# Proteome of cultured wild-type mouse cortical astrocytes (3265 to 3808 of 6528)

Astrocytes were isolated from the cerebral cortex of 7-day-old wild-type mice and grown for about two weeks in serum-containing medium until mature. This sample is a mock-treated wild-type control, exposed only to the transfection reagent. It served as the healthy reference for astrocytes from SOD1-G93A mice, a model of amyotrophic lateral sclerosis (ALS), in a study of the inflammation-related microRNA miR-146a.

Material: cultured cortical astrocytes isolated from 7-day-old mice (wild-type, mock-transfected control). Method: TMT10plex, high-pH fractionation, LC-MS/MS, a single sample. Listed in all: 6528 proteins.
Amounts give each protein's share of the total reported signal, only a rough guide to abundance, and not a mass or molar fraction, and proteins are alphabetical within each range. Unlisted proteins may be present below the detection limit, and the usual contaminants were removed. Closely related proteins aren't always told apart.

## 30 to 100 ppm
gene,description
Aaas,Aladin
AAMDC,Mth938 domain-containing protein
Aasdhppt,L-aminoadipate-semialdehyde dehydrogenase-phosphopantetheinyl transferase
Abcd4,Lysosomal cobalamin transporter ABCD4
ABCG1,ATP-binding cassette sub-family G member 1
Abhd10,"Palmitoyl-protein thioesterase ABHD10, mitochondrial"
ABHD14B,Protein ABHD14B
ABI1,Abl interactor 1
Abraxas2,BRISC complex subunit Abraxas 2
Acad12,"Acyl-Coenzyme A dehydrogenase family, member 12"
Acp6,Lysophosphatidic acid phosphatase type 6
Acta2,"Actin, aortic smooth muscle"
Actr8,Actin-related protein 8
ADAP1,Protein Adap1
Ahsa2,Activator of 90 kDa heat shock protein ATPase homolog 2
Aida,"Axin interactor, dorsalization-associated protein"
Aip,AH receptor-interacting protein
Akap10,"A-kinase anchor protein 10, mitochondrial"
Akt3,RAC-gamma serine/threonine-protein kinase
Alg11,"GDP-Man:Man(3)GlcNAc(2)-PP-Dol alpha-1,2-mannosyltransferase"
Alg12,"Dol-P-Man:Man(7)GlcNAc(2)-PP-Dol alpha-1,6-mannosyltransferase"
Alyref,THO complex subunit 4
Anapc7,Anaphase-promoting complex subunit 7
ANKHD1,Protein Ankhd1
Ankrd44,Serine/threonine-protein phosphatase 6 regulatory ankyrin repeat subunit B
Ankrd52,Serine/threonine-protein phosphatase 6 regulatory ankyrin repeat subunit C
ANTXR2,Anthrax toxin receptor 2
AP3S1,AP-3 complex subunit sigma-1
Apip,Methylthioribulose-1-phosphate dehydratase
Apoo,MICOS complex subunit Mic26
Aqp1,Aquaporin-1
Araf,Serine/threonine-protein kinase A-Raf
Arfgef3,Brefeldin A-inhibited guanine nucleotide-exchange protein 3
Arid2,AT-rich interactive domain-containing protein 2
Armh3,Armadillo-like helical domain-containing protein 3
ARPC5L,Actin-related protein 2/3 complex subunit 5
ARSK,Arylsulfatase K
Atad1,Outer mitochondrial transmembrane helix translocase
Atg13,Autophagy-related protein 13
ATP11C,Phospholipid-transporting ATPase
Atp13a3,Polyamine-transporting ATPase 13A3
ATPAF1,ATP synthase mitochondrial F1 complex assembly factor 1
Atr,Serine/threonine-protein kinase ATR
ATXN3,Ataxin 3
Avl9,Late secretory pathway protein AVL9 homolog
B3galt6,"Beta-1,3-galactosyltransferase 6"
B4gat1,"Beta-1,4-glucuronyltransferase 1"
Babam2,BRISC and BRCA1-A complex member 2
Bak1,Bcl-2 homologous antagonist/killer
Bcar1,Breast cancer anti-estrogen resistance protein 1
Bccip,BRCA2 and CDKN1A-interacting protein
Bcl2l13,Bcl-2-like protein 13
BFAR,Bifunctional apoptosis regulator
Bles03,UPF0696 protein C11orf68 homolog
Bmp1,Bone morphogenetic protein 1
Brcc3,Lys-63-specific deubiquitinase BRCC36
Brix1,Ribosome biogenesis protein BRX1 homolog
Brk1,Protein BRICK1
Btf3,Transcription factor BTF3
Bud31,Protein BUD31 homolog
Ca13,Carbonic anhydrase 13
CADM1,Cell adhesion molecule 1
Camlg,Guided entry of tail-anchored proteins factor CAMLG
CAMSAP1,Calmodulin-regulated spectrin-associated protein 1
Capn5,Calpain-5
Carnmt1,Carnosine N-methyltransferase
Ccdc6,Coiled-coil domain-containing protein 6
Ccnt1,Cyclin-T1
Cd63,CD63 antigen
Cdc34,Ubiquitin-conjugating enzyme E2 R1
Cdk16,Cyclin-dependent kinase 16
Cfdp1,Craniofacial development protein 1
Champ1,Chromosome alignment-maintaining phosphoprotein 1
CHCHD6,MICOS complex subunit
Chd2,Chromodomain-helicase-DNA-binding protein 2
Chmp1b1,Charged multivesicular body protein 1B1
CHP1,Calcineurin B homologous protein 1
Chst2,Carbohydrate sulfotransferase 2
Chsy1,Chondroitin sulfate synthase 1
Ciao3,Cytosolic iron-sulfur assembly component 3
Clcn7,H(+)/Cl(-) exchange transporter 7
Cnnm3,Metal transporter CNNM3
CNOT2,CCR4-NOT transcription complex subunit 2
Cnot3,CCR4-NOT transcription complex subunit 3
Coasy,Bifunctional coenzyme A synthase
COL4A6,Protein Col4a6
COMMD2,COMM domain containing 2
Commd3,COMM domain-containing protein 3
Copz2,Coatomer subunit zeta-2
Cpox,"Oxygen-dependent coproporphyrinogen-III oxidase, mitochondrial"
CPSF3L,Integrator complex subunit 11
Crabp2,Cellular retinoic acid-binding protein 2
Ctbs,Di-N-acetylchitobiase
Cthrc1,Collagen triple helix repeat-containing protein 1
Cwf19l1,CWF19-like protein 1
CYBB,Cytochrome b-245 heavy chain
Cyp1b1,Cytochrome P450 1B1
DAP,Death-associated protein
Dcaf11,DDB1- and CUL4-associated factor 11
DCAF5,DDB1- and CUL4-associated factor 5
DCLK2,Serine/threonine-protein kinase DCLK2
Dctn5,Dynactin subunit 5
Ddr1,Epithelial discoidin domain-containing receptor 1
Ddt,D-dopachrome decarboxylase
Ddx10,Probable ATP-dependent RNA helicase DDX10
Ddx39a,ATP-dependent RNA helicase DDX39A
Ddx54,ATP-dependent RNA helicase DDX54
Dhrs13,Dehydrogenase/reductase SDR family member 13
Dnaja4,DnaJ homolog subfamily A member 4
DNAJB6,DnaJ homolog subfamily B member 6
DOPEY1,Protein dopey-1
Dpagt1,UDP-N-acetylglucosamine--dolichyl-phosphate N-acetylglucosaminephosphotransferase
Dut,Deoxyuridine 5'-triphosphate nucleotidohydrolase
Ears2,"Nondiscriminating glutamyl-tRNA synthetase EARS2, mitochondrial"
Eef1akmt2,EEF1A lysine methyltransferase 2
Ehd3,EH domain-containing protein 3
Ehhadh,Peroxisomal bifunctional enzyme
EHMT1,Histone-lysine N-methyltransferase EHMT1
EHMT2,Histone-lysine N-methyltransferase EHMT2
Eif3k,Eukaryotic translation initiation factor 3 subunit K
Elp4,Elongator complex protein 4
Emb,Embigin
Emc4,ER membrane protein complex subunit 4
Engase,Cytosolic endo-beta-N-acetylglucosaminidase
ENO2,Gamma-enolase
Eny2,Transcription and mRNA export factor ENY2
Ercc2,General transcription and DNA repair factor IIH helicase subunit XPD
ESF1,ESF1 homolog
EVI5,Ecotropic viral integration site 5 protein
Exosc6,Exosome complex component MTR3
Exosc7,Exosome complex exonuclease RRP42
EXOSC8,CBP-interacting protein 3
EXTL2,Exostosin-like 2
Fabp4,"Fatty acid-binding protein, adipocyte"
Fads1,Acyl-CoA (8-3)-desaturase
Fam120c,Constitutive coactivator of PPAR-gamma-like protein 2
Fbxl7,F-box/LRR-repeat protein 7
Fbxo30,F-box only protein 30
Fbxw11,F-box/WD repeat-containing protein 11
Fem1b,Protein fem-1 homolog B
FEN1,Flap endonuclease 1
Ferry3,FERRY endosomal RAB5 effector complex subunit 3
Fggy,FGGY carbohydrate kinase domain-containing protein
Flad1,FAD synthase
FNBP1L,Formin-binding protein 1-like
Foxk1,Forkhead box protein K1
Frg1,Protein FRG1
FSD1L,FSD1-like protein
Fzd2,Frizzled-2
Gabpa,GA-binding protein alpha chain
Galc,Galactocerebrosidase
Gale,UDP-glucose 4-epimerase
Galnt17,Polypeptide N-acetylgalactosaminyltransferase 17
GALNT18,Polypeptide N-acetylgalactosaminyltransferase
GAR1,H/ACA ribonucleoprotein complex subunit 1
GATAD2A,Transcriptional repressor p66 alpha
Gatb,"Glutamyl-tRNA(Gln) amidotransferase subunit B, mitochondrial"
Gcsh,"Glycine cleavage system H protein, mitochondrial"
Gdpd1,Lysophospholipase D GDPD1
Get1,Guided entry of tail-anchored proteins factor 1
Gfer,FAD-linked sulfhydryl oxidase ALR
Ghdc,GH3 domain-containing protein
GLMP,Glycosylated lysosomal membrane protein
GLRX,"Glutaredoxin, isoform CRA_a"
Glt8d1,Glycosyltransferase 8 domain-containing protein 1
Gmfb,Glia maturation factor beta
Gna12,Guanine nucleotide-binding protein subunit alpha-12
GNG5,Guanine nucleotide-binding protein subunit gamma
GOLPH3L,Golgi phosphoprotein 3-like
GOPC,Golgi-associated PDZ and coiled-coil motif-containing protein
GOSR2,Golgi SNAP receptor complex member 2
Gpm6a,Neuronal membrane glycoprotein M6-a
Gprasp1,G-protein coupled receptor-associated sorting protein 1
Gpx8,Probable glutathione peroxidase 8
Gramd4,GRAM domain-containing protein 4
GRIPAP1,GRIP1-associated protein 1
GRSF1,G-rich sequence factor 1
Grwd1,Glutamate-rich WD repeat-containing protein 1
Gstm4,Glutathione S-transferase Mu 4
Gstm7,Glutathione S-transferase Mu 7
GTF2F2,General transcription factor IIF subunit 2
Gtf3c5,General transcription factor 3C polypeptide 5
Hccs,Holocytochrome c-type synthase
Hcfc2,Host cell factor 2
HDAC2,Histone deacetylase
Hells,Lymphocyte-specific helicase
HERC1,Protein Herc1
Hgh1,Protein HGH1 homolog
Hibadh,"3-hydroxyisobutyrate dehydrogenase, mitochondrial"
HINT2,Histidine triad nucleotide binding protein 2
HMGN2,Non-histone chromosomal protein HMG-17
HNMT,Histamine N-methyltransferase
Hs1bp3,HCLS1-binding protein 3
Hs2st1,Heparan sulfate 2-O-sulfotransferase 1
Hsd17b8,Estradiol 17-beta-dehydrogenase 8
Ifit3b,Protein Ifit3b
Ift56,Intraflagellar transport protein 56
Ift81,Intraflagellar transport protein 81 homolog
Ilvbl,2-hydroxyacyl-CoA lyase 2
Inmt,Indolethylamine N-methyltransferase
Inpp5d,"Phosphatidylinositol 3,4,5-trisphosphate 5-phosphatase 1"
INPP5K,Inositol polyphosphate 5-phosphatase K
INTS3,Integrator complex subunit 3
Ipo13,Importin-13
IRAK4,Interleukin-1 receptor-associated kinase 4
J3KMQ6,Protein 5730455P16Rik
KIF13A,Kinesin-like protein KIF13A
KIF1C,Kinesin-like protein KIF1C
Kif23,Kinesin-like protein KIF23
KLC2,Kinesin light chain 2
KRI1,Protein KRI1 homolog
Krit1,Krev interaction trapped protein 1
Lamtor2,Ragulator complex protein LAMTOR2
LANCL2,LanC-like protein 2
LCLAT1,Lclat1 protein
LGMN,Legumain
Lig4,DNA ligase 4
LIPE,Hormone-sensitive lipase
Lipt1,"Lipoyl amidotransferase LIPT1, mitochondrial"
Lnpk,Endoplasmic reticulum junction formation protein lunapark
LRCH3,Leucine-rich repeat and calponin homology domain-containing protein 3
LRRC16A,F-actin-uncapping protein LRRC16A
LRRFIP2,Leucine-rich repeat flightless-interacting protein 2
Lsm14a,Protein LSM14 homolog A
Ltv1,Protein LTV1 homolog
MAD2L1,MAD2 mitotic arrest deficient-like 1 (Yeast)
Magi1,"Membrane-associated guanylate kinase, WW and PDZ domain-containing protein 1"
Man1b1,"Endoplasmic reticulum mannosyl-oligosaccharide 1,2-alpha-mannosidase"
Man2a2,Alpha-mannosidase 2x
Man2b2,Epididymis-specific alpha-mannosidase
MAP3K2,Mitogen activated protein kinase kinase kinase 2
Mapkapk2,MAP kinase-activated protein kinase 2
MARCH5,E3 ubiquitin-protein ligase MARCH5
Marcks,Myristoylated alanine-rich C-kinase substrate
MBNL1,Muscleblind-like protein 1
Mcam,Cell surface glycoprotein MUC18
Mdp1,Magnesium-dependent phosphatase 1
Me3,"NADP-dependent malic enzyme, mitochondrial"
Mecr,"Enoyl-[acyl-carrier-protein] reductase, mitochondrial"
MEN1,Menin
METTL16,Methyltransferase-like protein
MGLL,Monoglyceride lipase
MGST1,Microsomal glutathione S-transferase 1
Micu2,"Calcium uptake protein 2, mitochondrial"
Mipep,Mitochondrial intermediate peptidase
Mkln1,Muskelin
Mlkl,Mixed lineage kinase domain-like protein
Mmaa,"Methylmalonic aciduria type A homolog, mitochondrial"
Mmp14,Matrix metalloproteinase-14
Mob3a,MOB kinase activator 3A
Mocs1,Molybdenum cofactor biosynthesis protein 1
Mogs,Mannosyl-oligosaccharide glucosidase
Mphosph10,U3 small nucleolar ribonucleoprotein protein MPP10
MPP7,MAGUK p55 subfamily member 7
Mras,Ras-related protein M-Ras
Mre11,Double-strand break repair protein MRE11
Mrpl13,Large ribosomal subunit protein uL13m
Mrpl15,Large ribosomal subunit protein uL15m
Mrpl19,Large ribosomal subunit protein bL19m
MRPL2,"39S ribosomal protein L2, mitochondrial"
Mrpl22,Large ribosomal subunit protein uL22m
Mrpl45,Large ribosomal subunit protein mL45
Mrps15,Small ribosomal subunit protein uS15m
Mrps25,Small ribosomal subunit protein mS25
Mrps26,Small ribosomal subunit protein mS26
Mrps27,Small ribosomal subunit protein mS27
MRPS35,"28S ribosomal protein S35, mitochondrial"
Mrps6,Small ribosomal subunit protein bS6m
Mrps7,Small ribosomal subunit protein uS7m
Msi2,RNA-binding protein Musashi homolog 2
MSRB3,Methionine sulfoxide reductase B3
Mterf2,"Transcription termination factor 2, mitochondrial"
Mthfd2,"Bifunctional methylenetetrahydrofolate dehydrogenase/cyclohydrolase, mitochondrial"
MTX3,Protein Mtx3
MVD,Diphosphomevalonate decarboxylase
Myl6b,Myosin light chain 6B
Myorg,Myogenesis-regulating glycosidase
Naa16,"N-alpha-acetyltransferase 16, NatA auxiliary subunit"
Naa20,N-alpha-acetyltransferase 20
NAALAD2,"N-acetylated alpha-linked acidic dipeptidase 2, isoform CRA_a"
Nacc2,Nucleus accumbens-associated protein 2
Nat2,Arylamine N-acetyltransferase 2
Nbn,Nibrin
Ncs1,Neuronal calcium sensor 1
Ndufb7,NADH dehydrogenase [ubiquinone] 1 beta subcomplex subunit 7
NEDD4L,E3 ubiquitin-protein ligase NEDD4-like
Nelfb,Negative elongation factor B
Nenf,Neudesin
NEURL4,Neuralized-like protein 4
Nfat5,Nuclear factor of activated T-cells 5
Nhlrc3,NHL repeat-containing protein 3
NOB1,NIN1/RPN12 binding protein 1 homolog (S. cerevisiae)
NOL10,Nucleolar protein 10
Nop14,Nucleolar protein 14
NT5C2,Cytosolic purine 5'-nucleotidase
NTPCR,Cancer-related nucleoside-triphosphatase homolog
Nudt10,Diphosphoinositol polyphosphate phosphohydrolase 3-alpha
Nup58,Nucleoporin p58/p45
Ocrl,Inositol polyphosphate 5-phosphatase OCRL
Optn,Optineurin
OSBPL3,Oxysterol-binding protein
OSCP1,Organic solute carrier 1
Ostc,Oligosaccharyltransferase complex subunit OSTC
Oxa1l,Mitochondrial inner membrane protein OXA1L
P2RX7,P2X purinoceptor
Paf1,RNA polymerase II-associated factor 1 homolog
PAFAH2,"Platelet-activating factor acetylhydrolase 2, cytoplasmic"
Pak4,Serine/threonine-protein kinase PAK 4
PAN3,PAB-dependent poly(A)-specific ribonuclease subunit PAN3
Parp14,Protein mono-ADP-ribosyltransferase PARP14
Pcbd1,Pterin-4-alpha-carbinolamine dehydratase
PCBD2,Pterin-4-alpha-carbinolamine dehydratase 2
PCNT,Pericentrin
PCOLCE,Procollagen C-endopeptidase enhancer 1
Pcyox1l,Prenylcysteine oxidase 1-like
Pde12,"2',5'-phosphodiesterase 12"
Pdzd8,PDZ domain-containing protein 8
Pef1,Peflin
PFKFB2,"6-phosphofructo-2-kinase/fructose-2,6-bisphosphatase 2"
PFKFB3,Protein Pfkfb3
Pggt1b,Geranylgeranyl transferase type-1 subunit beta
Phf5a,PHD finger-like domain-containing protein 5A
Phlpp1,PH domain leucine-rich repeat-containing protein phosphatase 1
PI4KB,Phosphatidylinositol 4-kinase beta
Pin4,Peptidyl-prolyl cis-trans isomerase NIMA-interacting 4
Pip5k1a,Phosphatidylinositol 4-phosphate 5-kinase type-1 alpha
Pisd,"Phosphatidylserine decarboxylase proenzyme, mitochondrial"
Pithd1,PITH domain-containing protein 1
Pla2g15,Lysosomal phospholipase A and acyltransferase
Pla2g6,85/88 kDa calcium-independent phospholipase A2
PLEKHM2,Pleckstrin homology domain-containing family M member 2
Plekho2,Pleckstrin homology domain-containing family O member 2
Plin4,Perilipin-4
Plscr1,Phospholipid scramblase 1
Plxna1,Plexin-A1
Plxna2,Plexin-A2
Pmm1,Phosphomannomutase 1
Pnisr,Arginine/serine-rich protein PNISR
POFUT1,GDP-fucose protein O-fucosyltransferase 1
Poglut2,Protein O-glucosyltransferase 2
Poglut3,Protein O-glucosyltransferase 3
POLD3,DNA polymerase delta subunit 3
Polr1a,DNA-directed RNA polymerase I subunit RPA1
Polr1b,DNA-directed RNA polymerase I subunit RPA2
Polr1c,DNA-directed RNA polymerases I and III subunit RPAC1
Pon3,Serum paraoxonase/lactonase 3
Ppie,Peptidyl-prolyl cis-trans isomerase E
Ppil2,RING-type E3 ubiquitin-protein ligase PPIL2
Ppil3,Peptidyl-prolyl cis-trans isomerase-like 3
Ppil4,Peptidyl-prolyl cis-trans isomerase-like 4
PPP1R8,Nuclear inhibitor of protein phosphatase 1
Ppp2ca,Serine/threonine-protein phosphatase 2A catalytic subunit alpha isoform
Ppp2cb,Serine/threonine-protein phosphatase 2A catalytic subunit beta isoform
Ppp2r5a,Serine/threonine-protein phosphatase 2A 56 kDa regulatory subunit alpha isoform
Ppp2r5e,Serine/threonine-protein phosphatase 2A 56 kDa regulatory subunit epsilon isoform
Ppp4c,Serine/threonine-protein phosphatase 4 catalytic subunit
Prim1,DNA primase small subunit
Prkag2,5'-AMP-activated protein kinase subunit gamma-2
Prmt3,Protein arginine N-methyltransferase 3
Prorsd1,Prolyl-tRNA synthetase associated domain-containing protein 1
Prpf31,U4/U6 small nuclear ribonucleoprotein Prp31
Prps2,Ribose-phosphate pyrophosphokinase 2
PRPSAP2,Phosphoribosyl pyrophosphate synthase-associated protein 2
Prune1,Exopolyphosphatase PRUNE1
Psmb10,Proteasome subunit beta type-10
PSMG1,Proteasome assembly chaperone 1
Ptdss1,Phosphatidylserine synthase 1
Ptdss2,Phosphatidylserine synthase 2
Ptges2,Prostaglandin E synthase 2
PTPN2,Tyrosine-protein phosphatase non-receptor type
PTPRJ,Receptor-type tyrosine-protein phosphatase eta
Ptrh2,"Peptidyl-tRNA hydrolase 2, mitochondrial"
PUM2,Pumilio homolog 2
PVR,Nectin-2
Pwp1,Periodic tryptophan protein 1 homolog
Rab22a,Ras-related protein Rab-22A
Rabep2,Rab GTPase-binding effector protein 2
Ralb,Ras-related protein Ral-B
RAP1B,RAS related protein 1b
Rasa2,Ras GTPase-activating protein 2
Rbbp4,Histone-binding protein RBBP4
Rbbp6,E3 ubiquitin-protein ligase RBBP6
RBM6,Protein Rbm6
Rchy1,RING finger and CHY zinc finger domain-containing protein 1
Rdh14,Retinol dehydrogenase 14
REPS1,RalBP1-associated Eps domain-containing protein 1
RFC1,Replication factor C subunit 1
RFC2,Replication factor C (Activator 1) 2
RFC3,"MCG17786, isoform CRA_a"
Rhob,Rho-related GTP-binding protein RhoB
Rin1,Ras and Rab interactor 1
RIN2,Ras and Rab interactor 2
Rint1,RAD50-interacting protein 1
Riok3,Serine/threonine-protein kinase RIO3
RIPK3,Receptor-interacting serine/threonine-protein kinase 3
Rmnd5a,E3 ubiquitin-protein ligase RMND5A
Rnf14,E3 ubiquitin-protein ligase RNF14
Rnf2,E3 ubiquitin-protein ligase RING2
Rnf7l,Protein Gm7075
ROR2,Tyrosine-protein kinase transmembrane receptor ROR2
Rpia,Ribose-5-phosphate isomerase
RPL38,60S ribosomal protein L38
Rps12,Small ribosomal subunit protein eS12
Rrp1,Ribosomal RNA processing protein 1 homolog A
Rrp1b,Ribosomal RNA processing protein 1 homolog B
RSF1,Protein Rsf1
Rsl1d1,Ribosomal L1 domain-containing protein 1
Rtf1,RNA polymerase-associated protein RTF1 homolog
Rufy3,Protein RUFY3
Saal1,Protein SAAL1
Safb2,Scaffold attachment factor B2
SBNO1,Protein strawberry notch homolog 1
Sco1,"Protein SCO1 homolog, mitochondrial"
Scrn2,Secernin-2
Scrn3,Secernin-3
Sdf4,45 kDa calcium-binding protein
SEP15,15 kDa selenoprotein
SERINC1,Axotomy induced glycoprotein 2
SERPINE1,Plasminogen activator inhibitor 1
Setd2,Histone-lysine N-methyltransferase SETD2
Sfr1,Swi5-dependent recombination DNA repair protein 1 homolog
Sh2b1,SH2B adapter protein 1
Shoc2,Leucine-rich repeat protein SHOC-2
SHROOM3,Protein Shroom3
Slc12a9,Solute carrier family 12 member 9
SLC15A2,Solute carrier family 15 member 2
Slc23a2,Solute carrier family 23 member 2
Slc2a1,"Solute carrier family 2, facilitated glucose transporter member 1"
Slc35f1,Solute carrier family 35 member F1
Slc35f6,Solute carrier family 35 member F6
Slc39a10,Zinc transporter ZIP10
SLC39A7,Solute carrier family 39
Slc7a2,Cationic amino acid transporter 2
Slc7a5,Large neutral amino acids transporter small subunit 1
SLMAP,Sarcolemmal membrane-associated protein
Smg8,Nonsense-mediated mRNA decay factor SMG8
Smim15,Small integral membrane protein 15
Sntb1,Beta-1-syntrophin
SNX15,Sorting nexin-15
SNX3,Sorting nexin 3
SNX8,Sorting nexin-8
SOS2,Son of sevenless homolog 2
SPEN,Msx2-interacting protein
Spg11,Spatacsin
Spryd7,SPRY domain-containing protein 7
Srp14,Signal recognition particle 14 kDa protein
Srsf9,Serine/arginine-rich splicing factor 9
SRXN1,Sulfiredoxin-1
Ssr3,Translocon-associated protein subunit gamma
Stam,Signal transducing adapter molecule 1
Stk11,Serine/threonine-protein kinase STK11
Stk4,Serine/threonine-protein kinase 4
Stmn2,Stathmin-2
Strip1,Striatin-interacting protein 1
Stx1b,Syntaxin-1B
STX2,Syntaxin-2
STXBP6,Syntaxin-binding protein 6
Sumf2,Inactive C-alpha-formylglycine-generating enzyme 2
Syn1,Synapsin-1
Syngr1,Synaptogyrin-1
SYNRG,Synergin gamma
Sypl1,Synaptophysin-like protein 1
Taco1,Translational activator of cytochrome c oxidase 1
TAF15,Protein Taf15
Taok2,Serine/threonine-protein kinase TAO2
Taok3,Serine/threonine-protein kinase TAO3
Tapt1,Transmembrane anterior posterior transformation protein 1
Tasor,Protein TASOR
Tax1bp1,Tax1-binding protein 1 homolog
Tbc1d2,TBC1 domain family member 2A
Tcaf1,TRPM8 channel-associated factor 1
Tfb1m,"Dimethyladenosine transferase 1, mitochondrial"
Thtpa,Thiamine-triphosphatase
Tia1,Cytotoxic granule associated RNA binding protein TIA1
Timm23,Mitochondrial import inner membrane translocase subunit TIM23
Timmdc1,"Complex I assembly factor TIMMDC1, mitochondrial"
Tm7sf2,Delta(14)-sterol reductase TM7SF2
TMCO1,Transmembrane and coiled-coil domain-containing protein 1
Tmem209,Transmembrane protein 209
TMEM55B,"Type 1 phosphatidylinositol 4,5-bisphosphate 4-phosphatase"
TMEM67,Meckelin
Tmf1,TATA element modulatory factor
Tmsb4x,Thymosin beta-4
Tnpo2,Transportin-2
Tollip,Toll-interacting protein
Tor4a,Torsin-4A
TPMT,Thiopurine S-methyltransferase
Traf3,TNF receptor-associated factor 3
TRAPPC1,"Trafficking protein particle complex 1, isoform CRA_b"
TRAPPC2,"MCG7556, isoform CRA_c"
Trappc2l,Trafficking protein particle complex subunit 2-like protein
Trappc5,Trafficking protein particle complex subunit 5
TRIM2,Tripartite motif-containing protein 2
TRIM26,Tripartite motif-containing protein 26
TRIM56,E3 ubiquitin-protein ligase TRIM56
Tspan7,Tetraspanin-7
Tsr1,Pre-rRNA-processing protein TSR1 homolog
TTC28,Tetratricopeptide repeat protein 28
Ttc5,Tetratricopeptide repeat protein 5
Ttf2,Transcription termination factor 2
Txndc12,Thioredoxin domain-containing protein 12
TXNRD3,Thioredoxin reductase 3
UBE2J1,Ubiquitin-conjugating enzyme E2 J1
Ube2l3,Ubiquitin-conjugating enzyme E2 L3
Ube2l6,Ubiquitin/ISG15-conjugating enzyme E2 L6
Ubl5,"Ubiquitin-like 5, isoform CRA_a"
Ublcp1,Ubiquitin-like domain-containing CTD phosphatase 1
Ubtd1,Ubiquitin domain-containing protein 1
Uevld,Ubiquitin-conjugating enzyme E2 variant 3
Ugt1a7,UDP-glucuronosyltransferase 1A7
UHRF1BP1,Protein Uhrf1bp1
Unc5b,Netrin receptor UNC5B
URB2,Protein Urb2
USE1,Vesicle transport protein USE1
UTP18,U3 small nucleolar RNA-associated protein 18 homolog
Utp4,U3 small nucleolar RNA-associated protein 4 homolog
Vamp3,Vesicle-associated membrane protein 3
Vasp,Vasodilator-stimulated phosphoprotein
Vnn1,Pantetheinase
VPS13D,Protein Vps13d
Vps26c,Vacuolar protein sorting-associated protein 26C
Vti1b,Vesicle transport through interaction with t-SNAREs homolog 1B
WASL,Neural Wiskott-Aldrich syndrome protein
WDHD1,WD repeat and HMG-box DNA-binding protein 1
WDR36,Protein Wdr36
Wdr44,WD repeat-containing protein 44
Wdr45b,WD repeat domain phosphoinositide-interacting protein 3
Wdr47,WD repeat-containing protein 47
Wdr74,WD repeat-containing protein 74
Wipi1,WD repeat domain phosphoinositide-interacting protein 1
WIPI2,WD repeat domain phosphoinositide-interacting protein 2
Wrnip1,ATPase WRNIP1
Wwox,WW domain-containing oxidoreductase
Xpo6,Exportin-6
Xrcc4,DNA repair protein XRCC4
Yes1,Tyrosine-protein kinase Yes
Ypel5,Protein yippee-like 5
Ythdf2,YTH domain-containing family protein 2
ZC3H7A,Protein Zc3h7a
Zfp326,DBIRD complex subunit ZNF326
Zfyve16,Zinc finger FYVE domain-containing protein 16
Znf22,Zinc finger protein 22
Zng1,Zinc-regulated GTPase metalloprotein activator 1
Zyg11b,Protein zyg-11 homolog B